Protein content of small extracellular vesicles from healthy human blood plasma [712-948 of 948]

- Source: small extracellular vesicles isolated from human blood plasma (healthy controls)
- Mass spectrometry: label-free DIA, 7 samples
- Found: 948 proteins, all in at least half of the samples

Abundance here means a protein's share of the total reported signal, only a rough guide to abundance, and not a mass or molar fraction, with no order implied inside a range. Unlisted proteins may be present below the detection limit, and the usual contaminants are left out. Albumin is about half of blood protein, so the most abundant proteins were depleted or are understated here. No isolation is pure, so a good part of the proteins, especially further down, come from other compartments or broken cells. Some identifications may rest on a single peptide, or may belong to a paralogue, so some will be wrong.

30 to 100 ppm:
AOC3: known location: cell membrane; APEH: known location: cytoplasm; ATP5F1A: known location: mitochondrion and cell membrane; B4GALT1: known location: Golgi and cell membrane; BAIAP2: known location: cytoplasm and membrane; BPIFB1: known location: secreted; BSG: known location: melanosome and cell membrane; C16orf54: known location: membrane; C4BPB: known location: secreted; C8G: known location: secreted and target cell membrane; CAB39: known location: cytoplasm; DCXR: known location: membrane; EFR3A: known location: cell membrane and cytoplasm; ELMO1: known location: cytoplasm and cell membrane; EZR: known location: apical cell membrane and cell projection; GMPR; GPLD1: known location: secreted.
GSR: known location: mitochondrion and cytoplasm; GSS; IGHV2-26: known location: secreted and cell membrane; IGHV3-72: known location: secreted and cell membrane; IGKV2-40/IGKV2D-40: known location: secreted and cell membrane; IGLV7-46: known location: secreted and cell membrane; IGLV8-61: known location: secreted and cell membrane; ITGA1: known location: membrane; ITGAV: known location: cell membrane and cell junction; LGALS3: known location: cytoplasm and nucleus; LRRC32: known location: cell membrane and cell surface; MINDY1; MS4A1: known location: cell membrane; MYADM: known location: membrane; MYL9: known location: cytoplasm and cytoskeleton; NBEAL2: known location: endoplasmic reticulum; NCKIPSD: known location: nucleus.
OSTF1: known location: cytoplasm; PAFAH1B2: known location: cytoplasm; PEF1: known location: cytoplasm and endoplasmic reticulum; PFKP: known location: cytoplasm; PHPT1: known location: cytoplasm; PLCB3: known location: cytoplasm and membrane; PPM1F; PSMA6: known location: cytoplasm and nucleus; PSMB4: known location: cytoplasm and nucleus; PYGL: known location: cytoplasm and cytosol; PZP: known location: secreted; RNH1: known location: cytoplasm and nucleus; RPL18: known location: cytoplasm and cytosol; SLC40A1: known location: cell membrane and basolateral cell membrane; STX4: known location: cell membrane and cell projection; UGP2: known location: cytoplasm; VTI1A: known location: cytoplasmic vesicle and Golgi.
ZFYVE21: known location: cell junction and focal adhesion.

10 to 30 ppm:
AARS1: known location: cytoplasm and nucleus; ACE: known location: cell membrane and cytoplasm; ADCY6: known location: cell membrane and cell projection; ADH1B/ADH1A: known location: cytoplasm; ADH5: known location: cytoplasm; AFM: known location: secreted; AKR1B1: known location: cytoplasm; ALDH16A1; AP2A1: known location: cell membrane and membrane.
APOC1: known location: secreted; ATP2A3: known location: nucleus and endoplasmic reticulum; ATP6V0D2; ATP6V1B2: known location: apical cell membrane and melanosome; ATP6V1C1: known location: cytoplasmic vesicle and secretory vesicle; ATP6V1E1: known location: apical cell membrane and cytoplasmic vesicle; BID: known location: cytoplasm and mitochondrion; BLVRA: known location: cytoplasm and cytosol; BRK1: known location: cytoplasm and cytoskeleton.
BROX: known location: nucleus; CA3: known location: cytoplasm; CAND1: known location: cytoplasm and nucleus; CAPZA2; CCNYL2/CCNYL1/CCNY; CD109: known location: cell membrane; CD4: known location: cell membrane; CDC42BPB: known location: cytoplasm and cell membrane; CHMP3: known location: cytoplasm and cytosol.
CKAP5: known location: cytoplasm and cytoskeleton; COPG1: known location: cytoplasm and Golgi; CPB2: known location: secreted; CTNNB1: known location: cytoplasm and nucleus; DAB2: known location: cytoplasm and cytoplasmic vesicle; DAG1: known location: secreted and extracellular space; DBNL: known location: cytoplasm and cytoskeleton; DDX4: known location: cytoplasm and perinuclear region; DHX36: known location: nucleus and cytoplasm.
DNAH6: known location: cytoplasm and cytoskeleton; DNAJC5: known location: cytoplasm and cytosol; DOK2; DPP3: known location: cytoplasm and cytosol; EFHD2: known location: membrane raft; EHBP1L1: known location: endosome; EIF3L: known location: cytoplasm; EPB41: known location: cytoplasm and cytoskeleton; ETF1: known location: cytoplasm.
F12: known location: secreted; FASN: known location: cytoplasm and melanosome; FRYL; GAPDHS: known location: cytoplasm; GGT1/GGT2P: known location: cell membrane; GRK6: known location: membrane; GSTM3: known location: cytoplasm; GSTO1: known location: cytoplasm and cytosol; HSD17B4: known location: peroxisome.
HSPA4: known location: cytoplasm; HSPB1: known location: cytoplasm and nucleus; HSPG2: known location: secreted and extracellular space; IGHV3-15: known location: secreted and cell membrane; IGHV3-64: known location: secreted and cell membrane; IGHV4-31: known location: secreted and cell membrane; IGSF8: known location: cell membrane; INSR: known location: cell membrane and late endosome; IQGAP2.
KIDINS220: known location: membrane and late endosome; KPNA4: known location: cytoplasm and nucleus; LAMTOR3: known location: late endosome membrane; LHFPL2: known location: membrane; LY6G6F: known location: cell membrane; MBL2: known location: secreted; ME1: known location: cytoplasm; MINK1: known location: cytoplasm and postsynaptic density; MTM1: known location: cytoplasm and cell membrane.
MYO1F; MYO1G: known location: cell membrane and cell projection; NAPG: known location: membrane and Golgi; NEDD8: known location: nucleus; NHERF1: known location: cytoplasm and apical cell membrane; NUDT5: known location: nucleus; PCMT1: known location: cytoplasm and cytosol; PDXK: known location: cytoplasm and cytosol; PEBP1: known location: cytoplasm.
PGLS: known location: cytoplasm; PI4KA: known location: cytoplasm and cell membrane; PITPNB: known location: Golgi and endoplasmic reticulum; PLXNB2: known location: cell membrane; PLXNB3: known location: cell membrane; PRDX1: known location: cytoplasm and melanosome; PRDX5: known location: mitochondrion and cytoplasm; PRKACA: known location: cytoplasm and cell membrane; PRKAG1.
PRPS2/PRPS1; PSMB6: known location: cytoplasm and nucleus; PSMD2; PTGS1: known location: microsome membrane and endoplasmic reticulum; RASGRP2: known location: cytoplasm and cytosol; RNASE3: known location: secreted; RPL15: known location: cytoplasm; RPLP0/RPLP0P6: known location: nucleus and cytoplasm; S100A8: known location: secreted and cytoplasm.
SAA4: known location: secreted; SEPTIN5: known location: cytoplasm and cytoskeleton; SERINC1: known location: endoplasmic reticulum; SLC12A6: known location: cell membrane and basolateral cell membrane; SLC48A1: known location: endosome membrane and lysosome; SNX17: known location: cytoplasm and early endosome; SPN: known location: membrane and cell projection; SPNS1: known location: lysosome and mitochondrion; ST13/ST13P4: known location: cytoplasm.
STK10: known location: cell membrane; STUM: known location: membrane; SUSD1: known location: membrane; TBK1: known location: cytoplasm; THAP1: known location: nucleus and nucleoplasm; TMOD3: known location: cytoplasm and cytoskeleton; TRPC6: known location: cell membrane; TSN: known location: cytoplasm and nucleus; UBE2O: known location: cytoplasm and nucleus.
UGGT1: known location: endoplasmic reticulum; UNC13D: known location: cytoplasm and membrane; VAMP3: known location: early endosome membrane and recycling endosome membrane; VIRMA: known location: nucleus and nucleoplasm; VPS26A: known location: cytoplasm and endosome membrane; XPNPEP2: known location: cell membrane; XPO7: known location: cytoplasm and nucleus; YES1: known location: cell membrane and cytoplasm.

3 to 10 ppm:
AHSG: known location: secreted; ANKH: known location: cell membrane; ARHGEF1: known location: cytoplasm and membrane; ARRB2: known location: cytoplasm and nucleus; C5AR1: known location: cell membrane and cytoplasmic vesicle; COPS7A: known location: cytoplasm and nucleus; CTPS1: known location: cytoplasm and cytosol; CYSTM1: known location: membrane; DAAM1: known location: cytoplasm and cytoskeleton; EHD4: known location: early endosome membrane and recycling endosome membrane; FBXO7: known location: cytoplasm and nucleus; FCER1G: known location: cell membrane; FHL1: known location: cytoplasm and nucleus; FNTA; FTL: known location: cytoplasmic vesicle and autophagosome; GIT1: known location: cytoplasm and synapse; GNAI1: known location: nucleus and cytoplasm; H2BC11/H2BC17/H2BC3/…: known location: nucleus and chromosome; HEXB: known location: lysosome and cytoplasmic vesicle; HNRNPK: known location: cytoplasm and nucleus; HSP90AB1: known location: cytoplasm and melanosome; HSPD1: known location: mitochondrion; HTRA1: known location: cell membrane and secreted; HYDIN: known location: cell projection and cilium.
IFITM2: known location: cell membrane and lysosome; IGHV3-38: known location: secreted and cell membrane; IGHV4-30-2: known location: secreted and cell membrane; IGKV1-17: known location: secreted and cell membrane; IGLV2-18: known location: secreted and cell membrane; INPP5D: known location: cytoplasm and cell membrane; ITGAX: known location: membrane; KCNN4: known location: cell membrane and cell projection; KPNB1: known location: cytoplasm and nucleus; MTSS1: known location: cytoplasm and cytoskeleton; MYL3; MYL6; PSEN1/PSEN2: known location: endoplasmic reticulum and Golgi; PSMB7: known location: cytoplasm and nucleus; QSOX1: known location: Golgi and secreted; RAB18: known location: endoplasmic reticulum and Golgi; RAB21: known location: endoplasmic reticulum and Golgi; RHCE: known location: membrane; S100A4: known location: secreted and nucleus; SEPTIN11: known location: cytoplasm and cytoskeleton; SKAP2: known location: cytoplasm; SKP1; SLC25A6: known location: mitochondrion and membrane; SNCA: known location: cytoplasm and membrane.
SND1: known location: cytoplasm and nucleus; TAOK1: known location: cytoplasm; TMEM63B: known location: cell membrane and endoplasmic reticulum; TSPAN15: known location: cell membrane and late endosome membrane; TXNDC17: known location: cytoplasm; XPNPEP1: known location: cytoplasm and cytosol.

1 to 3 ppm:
GGCT; PSMA3: known location: cytoplasm and nucleus; RPS4X: known location: cytoplasm and nucleus; TSPAN9: known location: membrane.

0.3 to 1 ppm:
SERPINE1: known location: secreted.

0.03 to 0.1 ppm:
GSPT1.